== Anionic phospholipids and sulfatides in spinal cord of mice with adult-onset sulfatide deficiency ==

CST, which makes the myelin lipid sulfatide, was deleted in adult oligodendrocytes with a tamoxifen-inducible Plp1-CreERT driver. Spinal cord from Cre-positive mice of both sexes was compared with Cre-negative controls. Lipids were analysed in negative ion mode, which covers sulfatides, PS, PI, PA, PG and cardiolipin.

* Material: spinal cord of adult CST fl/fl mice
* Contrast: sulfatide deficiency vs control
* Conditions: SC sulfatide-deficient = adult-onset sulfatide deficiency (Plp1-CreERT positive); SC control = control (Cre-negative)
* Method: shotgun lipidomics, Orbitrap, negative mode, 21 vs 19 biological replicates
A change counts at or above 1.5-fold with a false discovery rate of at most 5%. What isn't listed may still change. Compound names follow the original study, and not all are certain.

Of 84 compounds tested, none was higher and 4 lower in “SC sulfatide-deficient” than in “SC control”.

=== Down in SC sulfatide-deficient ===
PA 18:0_20:2: 1.9×; PA 18:0_20:1: 1.6×; PS 22:4_22:0: 1.6×; PA 18:0_18:2 or PA 18:1_18:1: 1.6×.

A few PA species and one very-long-chain PS fall in the spinal cord of Cre-positive mice.